**Rat NR8383 alveolar macrophages after 24 h of the NOD1 agonist iE-DAP versus untreated cells**

NR8383 cells, a rat alveolar macrophage line, were treated with iE-DAP for 24 hours and compared with untreated cells. iE-DAP (gamma-D-glutamyl-meso-diaminopimelic acid) is a peptidoglycan fragment from mainly Gram-negative bacteria that is recognised inside the cell by NOD1, which signals through RIPK2 to activate NF-kB and MAP kinases.

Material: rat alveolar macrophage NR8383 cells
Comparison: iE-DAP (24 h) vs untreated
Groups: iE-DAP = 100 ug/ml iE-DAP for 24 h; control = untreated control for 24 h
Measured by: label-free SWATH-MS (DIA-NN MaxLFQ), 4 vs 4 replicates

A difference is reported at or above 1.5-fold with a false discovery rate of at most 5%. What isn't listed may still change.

Of 6004 proteins compared, 121 were higher and 121 lower in “iE-DAP” than in “control”.

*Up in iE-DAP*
Transcriptional adapter 3 (Tada3): 7.2x; Monocyte differentiation antigen CD14 (Cd14): 6.8x; Matrix metalloproteinase-9 (Mmp9): 5.7x; CCN family member 3 (Ccn3): 4.7x; Nitric oxide synthase, inducible (Nos2): 4.4x; Ccl9-like protein (Ccl9): 4.3x; Arginase-1 (Arg1): 3.8x; AMP deaminase 3 (Ampd3): 3.6x; Neutrophil gelatinase-associated lipocalin (Lcn2): 3.5x; Proteoglycan 4 (Prg4): 3.5x; Growth/differentiation factor 15 (Gdf15): 3.4x; Macrophage metalloelastase (Mmp12): 3.3x; TNF superfamily member 8 (Tnfsf8): 3.1x; Interleukin-7 receptor subunit alpha (Il7r): 3.1x.
Placenta-expressed transcript 1 protein (Plet1): 3x; Proepiregulin (Ereg): 2.9x; Similar to RIKEN cDNA B430306N03 gene (RGD1307182): 2.9x; Syndecan-4 (Sdc4): 2.8x; Tumor necrosis factor ligand superfamily member 15 (Tnfsf15): 2.7x; Interleukin-1 alpha (Il1a): 2.6x; Intercellular adhesion molecule 1 (Icam1): 2.6x; Cationic amino acid transporter 2 (Slc7a2): 2.5x; Ninjurin-1 (Ninj1): 2.4x; NACHT, LRR and PYD domains-containing protein 3 (Nlrp3): 2.4x; 11-beta-hydroxysteroid dehydrogenase 1 (Hsd11b1): 2.4x; Sphingomyelin phosphodiesterase (Smpd1): 2.4x; CD274 molecule (Cd274): 2.3x; Growth hormone-inducible transmembrane protein (Ghitm): 2.2x.
Phospholipid scramblase 1 (Plscr1): 2.2x; Semaphorin-3C (Sema3c): 2.2x; MAF bZIP transcription factor F (Maff): 2.1x; C-type lectin domain family 4 member D (Clec4d): 2.1x; Toll-like receptor 2 (Tlr2): 2.1x; Annexin A3 (Anxa3): 2.1x; Sequestosome-1 (Sqstm1): 2.1x; EH domain-containing protein 1 (Ehd1): 2x; OX-2 membrane glycoprotein (Cd200): 2x; Colony stimulating factor 2 receptor subunit beta (Csf2rb): 2x; High affinity cationic amino acid transporter 1 (Slc7a1): 2x; Serine/threonine-protein kinase RIO3 (Riok3): 2x; Nedd4 family interacting protein 2 (Ndfip2): 2x; C-C motif chemokine 6 (Ccl6): 2x.
ATP-dependent translocase ABCB1 (Abcb1): 2x; Oxidized low-density lipoprotein receptor 1 (Olr1): 2x; Putative glycerol kinase 5 (Gk5): 2x; Branched-chain-amino-acid aminotransferase, cytosolic (Bcat1): 1.9x; CD151 antigen (Cd151): 1.9x; Sodium-coupled neutral amino acid symporter 2 (Slc38a2): 1.9x; Hydroxycarboxylic acid receptor 2 (Hcar2): 1.9x; BCL2 interacting protein 3 (Bnip3): 1.9x; methenyltetrahydrofolate cyclohydrolase (Mthfd2): 1.9x; Monocarboxylate transporter 4 (Slc16a3): 1.9x; Sulfhydryl oxidase 1 (Qsox1): 1.9x; Neutral amino acid transporter B(0) (Slc1a5): 1.9x; Interleukin-1 receptor antagonist protein (Il1rn): 1.9x; Neuropilin-2 (Nrp2): 1.8x.
Interferon-related developmental regulator 1 (Ifrd1): 1.8x; mRNA decay activator protein ZFP36L1 (Zfp36l1): 1.8x; Protein-glutamine gamma-glutamyltransferase 2 (Tgm2): 1.8x; FUN14 domain containing 2 (Fundc2): 1.8x; Small ribosomal subunit protein eS21 (Rps21): 1.8x; Basigin (Bsg): 1.8x; Amyloid-beta precursor protein (App): 1.8x; Progranulin (Grn): 1.8x; Interleukin-1 receptor-associated kinase-like 2 (Irak2): 1.8x; ELL associated factor 1 (Eaf1): 1.8x; Interleukin-1 beta (Il1b): 1.8x; Rab11 family-interacting protein 1 (Rab11fip1): 1.8x; Beta-2-microglobulin (B2m): 1.8x; Pleckstrin (Plek): 1.8x.
GTP cyclohydrolase 1 (Gch1): 1.7x; Prosaposin (Psap): 1.7x; Low-density lipoprotein receptor (Ldlr): 1.7x; Immunoglobulin superfamily, member 8 (Igsf8): 1.7x; Large ribosomal subunit protein eL36 (Rpl36): 1.7x; C-C motif chemokine receptor like 2 (Ccrl2): 1.7x; Fos-related antigen 2 (Fosl2): 1.7x; Paired immunoglobulin-like type 2 receptor alpha-like (Pilra): 1.7x; Desmoglein 2 (Dsg2): 1.7x; RELB proto-oncogene, NF-kB subunit (Relb): 1.6x; DnaJ homolog subfamily B member 9 (Dnajb9): 1.6x; Amino acid transporter heavy chain SLC3A2 (Slc3a2): 1.6x; CD44 antigen (Cd44): 1.6x; Nedd4 binding protein 1 (N4bp1): 1.6x.
Ribosomal oxygenase 1 (Riox1): 1.6x; Cytoplasmic polyadenylation element binding protein 2 (Cpeb2): 1.6x; Chloride intracellular channel protein 4 (Clic4): 1.6x; Long-chain-fatty-acid--CoA ligase 4 (Acsl4): 1.6x; Stress-70 protein, mitochondrial (Hspa9): 1.6x; Caspase 4 (Casp4): 1.6x; Catenin alpha 1 (Ctnna1): 1.6x; Y-box-binding protein 3 (Ybx3): 1.6x; Solute carrier family 2, facilitated glucose transporter member 1 (Slc2a1): 1.6x; Glycoprotein integral membrane 1 (Ginm1): 1.6x; Serpin family B member 9 (Serpinb9): 1.6x; ubiquitinyl hydrolase 1 (Usp36): 1.6x; CD82 antigen (Cd82): 1.6x; Plexin D1 (Plxnd1): 1.6x.
Monoglyceride lipase (Mgll): 1.6x; Ring finger protein 149 (Rnf149): 1.6x; Neuropilin-1 (Nrp1): 1.6x; Mortality factor 4-like protein 2 (Morf4l2): 1.6x; Recombination signal binding protein for immunoglobulin kappa J region (Rbpj): 1.6x; Translationally-controlled tumor protein (Tpt1): 1.6x; Myristoylated alanine-rich C-kinase substrate (Marcks): 1.5x; Y-box-binding protein 1 (Ybx1): 1.5x; Nuclear distribution protein nudE-like 1 (Ndel1): 1.5x; Voltage-gated hydrogen channel 1 (Hvcn1): 1.5x; Alpha-actinin-4 (Actn4): 1.5x; Large neutral amino acids transporter small subunit 1 (Slc7a5): 1.5x; Cathelicidin antimicrobial peptide (Camp): 1.5x; Toll-like receptor 7 (Tlr7): 1.5x.
sulfiredoxin (Srxn1): 1.5x; Hepatocyte growth factor receptor (Met): 1.5x.

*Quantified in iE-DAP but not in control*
Plasminogen activator inhibitor 2 type A (Serpinb2): 4/4 replicates; Inhibin beta A chain (Inhba): 4/4 replicates; Ladinin 1 (Lad1): 4/4 replicates; Mitoferrin-1 (Slc25a37): 4/4 replicates; YAE1 maturation factor of ABCE1 (Yae1): 4/4 replicates; Kelch-like protein 7 (Klhl7): 4/4 replicates; C-X-C motif chemokine 2 (Cxcl2): 4/4 replicates.

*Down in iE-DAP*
DNA topoisomerase 2-alpha (Top2a): 3.7x; Marker of proliferation Ki-67 (Mki67): 3.4x; LOC497796 protein (LOC497796): 3.4x; Receptor-interacting serine/threonine-protein kinase 2 (Ripk2): 3.3x; Programmed cell death protein 4 (Pdcd4): 3.3x; Androgen receptor (Ar): 2.9x; Polypeptide N-acetylgalactosaminyltransferase 1 (Galnt1): 2.9x; phosphatidate phosphatase (Lpin1): 2.9x; Transmembrane protein 176B (Tmem176b): 2.8x; Peptidase inhibitor 16 (Pi16): 2.6x; Sortilin (Sort1): 2.5x; receptor protein-tyrosine kinase (Axl): 2.5x; Interferon induced transmembrane protein 2 (Ifitm2): 2.4x; Polypeptide N-acetylgalactosaminyltransferase (Galnt2): 2.4x; Integrin subunit alpha 4 (Itga4): 2x; Oxysterols receptor LXR-beta (Nr1h2): 2x; Macrophage colony-stimulating factor 1 receptor (Csf1r): 2x; Leucine-rich alpha-2-glycoprotein 1 (Lrg1): 2x; Palmitoyl-protein thioesterase 1 (Ppt1): 1.9x; Alpha-mannosidase 2 (Man2a1): 1.9x; Condensin-2 complex subunit D3 (Ncapd3): 1.9x; Src-like-adapter (Sla): 1.9x; Alpha-kinase 1 (Alpk1): 1.9x; Solute carrier family 5 member 3 (Slc5a3): 1.9x.
Mannose receptor, C type 1 (Mrc1): 1.9x; Adhesion G protein-coupled receptor L3 (Adgrl3): 1.9x; Soluble calcium-activated nucleotidase 1 (Cant1): 1.9x; C-type lectin domain family 4, member A1 (Clec4a1): 1.9x; Protein-L-isoaspartate (D-aspartate) O-methyltransferase domain containing 1 (Pcmtd1): 1.8x; Immunoreceptor Ly49si1 (Ly49si1): 1.8x; Bax inhibitor 1 (Tmbim6): 1.8x; Zinc finger protein 729-like (LOC102556098): 1.8x; Prolow-density lipoprotein receptor-related protein 1 (Lrp1): 1.8x; Glutamine synthetase (Glul): 1.8x; Alpha-1,3-mannosyl-glycoprotein 2-beta-N-acetylglucosaminyltransferase (Mgat1): 1.8x; Cyclic GMP-AMP phosphodiesterase SMPDL3A (Smpdl3a): 1.8x; V-set and immunoglobulin domain containing 4 (Vsig4): 1.8x; Phosphotyrosine interaction domain containing 1 (Pid1): 1.8x; G1/S-specific cyclin-D1 (Ccnd1): 1.8x; StAR-related lipid transfer domain containing 7 (Stard7): 1.8x; Long-chain-fatty-acid--CoA ligase ACSBG1 (Acsbg1): 1.7x; Palmitoyltransferase ZDHHC3 (Zdhhc3): 1.7x; Integral membrane protein 2C (Itm2c): 1.7x; Interferon gamma receptor 1 (Ifngr1): 1.7x; Gamma-adducin (Add3): 1.7x; Zinc finger MYM-type containing 3 (Zmym3): 1.7x; Acylcarnitine hydrolase (Ces2c): 1.7x; ATP binding cassette subfamily G member 1 (Abcg1): 1.7x.
WD repeat and HMG-box DNA binding protein 1 (Wdhd1): 1.7x; Prostatic acid phosphatase (Acp3): 1.7x; Low affinity immunoglobulin gamma Fc region receptor III-A (Fcgr3a): 1.7x; Toll-like receptor 8 (Tlr8): 1.7x; Sodium/calcium exchanger 1 (Slc8a1): 1.7x; N-acylethanolamine-hydrolyzing acid amidase (Naaa): 1.7x; Ras and Rab interactor 3 (Rin3): 1.7x; Nudix hydrolase 16 like 1 (Nudt16l1): 1.7x; Kynurenine formamidase (Afmid): 1.7x; Fc fragment of IgG receptor Ia (Fcgr1a): 1.7x; CDC-like kinase 1 (Clk1): 1.7x; Interleukin 3 receptor subunit alpha (Il3ra): 1.7x; C1GALT1-specific chaperone 1 (C1galt1c1): 1.7x; Cytohesin 4 (Cyth4): 1.7x; Laforin (Epm2a): 1.6x; Rho GTPase activating protein 6 (Arhgap6): 1.6x; Guanine nucleotide-binding protein subunit alpha-15 (Gna15): 1.6x; Cyclin-dependent kinase 1 (Cdk1): 1.6x; ADP-ribosylation factor-like protein 11 (Arl11): 1.6x; Chromobox 4 (Cbx4): 1.6x; Ras GTPase-activating protein 3 (Rasa3): 1.6x; Myocyte-specific enhancer factor 2D (Mef2d): 1.6x; Abl-interactor 2 (Abi2): 1.6x; Cytochrome P450 4F5 (Cyp4f5): 1.6x.
Endoplasmic reticulum mannosyl-oligosaccharide 1,2-alpha-mannosidase (Man1b1): 1.6x; 2'-5'-oligoadenylate synthase-like protein 2 (Oasl2): 1.6x; Hereditary hemochromatosis protein homolog (Hfe): 1.6x; alpha-1,2-Mannosidase (Man1a2): 1.6x; DEP domain containing MTOR-interacting protein (Deptor): 1.6x; AF4/FMR2 family, member 1 (Aff1): 1.6x; Transmembrane glycoprotein NMB (Gpnmb): 1.6x; Transmembrane protein 63a (Tmem63a): 1.6x; Deoxyribonuclease-2-alpha (Dnase2): 1.6x; Complement factor properdin (Cfp): 1.6x; Cyclin-dependent kinase 4 (Cdk4): 1.6x; KN motif and ankyrin repeat domains 1 (Kank1): 1.6x; Glycoprotein-N-acetylgalactosamine 3-beta-galactosyltransferase 1 (C1galt1): 1.6x; Serine/threonine-protein kinase D1 (Prkd1): 1.6x; Golgi apparatus protein 1 (Glg1): 1.6x; Schlafen family member 5 (Slfn5): 1.6x; Monoacylglycerol lipase ABHD6 (Abhd6): 1.6x; RAB11 family interacting protein 5 (Rab11fip5): 1.6x; Solute carrier family 35 member E1 (Slc35e1): 1.6x; Ral guanine nucleotide dissociation stimulator,-like 1 (Ralgdsl1): 1.6x; Neutral sphingomyelinase activation associated factor (Nsmaf): 1.6x; 1-phosphatidylinositol 4,5-bisphosphate phosphodiesterase beta-1 (Plcb1): 1.6x; Dymeclin (Dym): 1.5x; PHD finger protein 21A (Phf21a): 1.5x.
Zyg-11 related, cell cycle regulator (Zer1): 1.5x; [Pyruvate dehydrogenase (acetyl-transferring)] kinase isozyme 2, mitochondrial (Pdk2): 1.5x; BMP-2 inducible kinase (Bmp2k): 1.5x; TBC1 domain family, member 22B (Tbc1d22b): 1.5x; StAR-related lipid transfer domain containing 4 (Stard4): 1.5x; Scribble planar cell polarity protein (Scrib): 1.5x; UDP-glucuronic acid decarboxylase 1 (Uxs1): 1.5x; E3 ubiquitin-protein ligase RNF130 (Rnf130): 1.5x; Nucleoside-triphosphatase, cancer-related (Ntpcr): 1.5x; DENN domain containing 5B (Dennd5b): 1.5x; Tumor necrosis factor alpha-induced protein 8-like protein 2 (Tnfaip8l2): 1.5x; Folate receptor alpha (Folr1): 1.5x; Histone deacetylase (Hdac5): 1.5x; BLOC-1-related complex subunit 7 (Borcs7): 1.5x; Transcriptional repressor GATA binding 1 (Trps1): 1.5x; ATP-binding cassette sub-family C member 5 (Abcc5): 1.5x; Solute carrier family 37 member 2 (Slc37a2): 1.5x; Spectrin beta chain (Sptbn1): 1.5x; Glycerophosphocholine phosphodiesterase GPCPD1 (Gpcpd1): 1.5x; Hexosyltransferase (B3gnt2): 1.5x; Transmembrane p24 trafficking protein family member 8 (Tmed8): 1.5x; Cathepsin F (Ctsf): 1.5x; Peroxisomal carnitine O-octanoyltransferase (Crot): 1.5x; Zinc finger, MYND-type containing 11 (Zmynd11): 1.5x.
Suppressor of tumorigenicity 14 protein homolog (St14): 1.5x.

Raised proteins form a coherent inflammatory programme: inducible nitric oxide synthase, arginase-1, CD14, MMP9 and MMP12, lipocalin-2, IL-1 alpha and beta, NLRP3, ICAM1, PD-L1 (Cd274) and the NF-kB subunit RelB, with CXCL2 and PAI-2 detected only after treatment. Proliferation markers Ki-67 and topoisomerase 2-alpha fall, as do the M-CSF receptor and the mannose receptor. RIPK2, the kinase directly downstream of NOD1, is itself lower after stimulation.